# NAD-related metabolites in liver of chow-fed male C57BL/6J mice (targeted LC-MS/MS)

Male C57BL/6J mice were fed a standard chow diet for 30 weeks from 8 weeks of age, as controls in a study of high-fat and high-sucrose diets. A dedicated targeted mass spectrometry method measured the NAD metabolome in clamp-frozen liver. This covers the precursors nicotinic acid, nicotinamide and nicotinamide riboside, the intermediates NMN and NaMN, the cofactors NAD(H) and NADP(H), the signalling products ADP-ribose and cyclic ADP-ribose, and the methylated clearance products 1-methylnicotinamide, 2PY and 4PY.

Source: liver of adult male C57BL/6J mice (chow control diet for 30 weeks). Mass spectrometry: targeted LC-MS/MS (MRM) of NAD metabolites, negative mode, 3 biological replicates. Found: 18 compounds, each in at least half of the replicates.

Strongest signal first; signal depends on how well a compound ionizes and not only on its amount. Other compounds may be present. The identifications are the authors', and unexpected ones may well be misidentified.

Nicotinamide
NAD+
ADP-ribose
NADH
Cyclic ADP-ribose
Nicotinic acid adenine dinucleotide
NADPH
1-Methylnicotinamide
N1-Methyl-4-pyridone-3-carboxamide
NADP+
Nicotinic acid
NMN
Nicotinamide mononucleotide
N1-Methyl-2-pyridone-5-carboxamide
ATP
Nicotinamide riboside
Nicotinic acid riboside
Nicotinic acid mononucleotide

Nicotinamide and NAD+ give the largest signals, followed by ADP-ribose and NADH. In liver the NADP pool is normally kept largely reduced, and here NADPH does exceed NADP+. The methylated breakdown products of nicotinamide, which the liver produces for excretion, are all detected.